== Aedes aegypti 5573644 (SUMO-activating enzyme subunit) ==

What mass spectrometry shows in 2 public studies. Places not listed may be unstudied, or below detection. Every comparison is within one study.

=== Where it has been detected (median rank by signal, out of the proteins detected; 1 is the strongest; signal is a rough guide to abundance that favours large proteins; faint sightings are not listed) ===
- Aag-2 cells; no. 160 of 1400 (1 study)
- Aag-2 cells (Aedes aegypti with Chikungunya virus); no. 200 of 1300 (1 study)
- embryo (Aedes aegypti with Wolbachia pipientis); no. 190 of 1000 (1 study)
- testis (Aedes aegypti with Wolbachia pipientis); no. 490 of 2400 (1 study)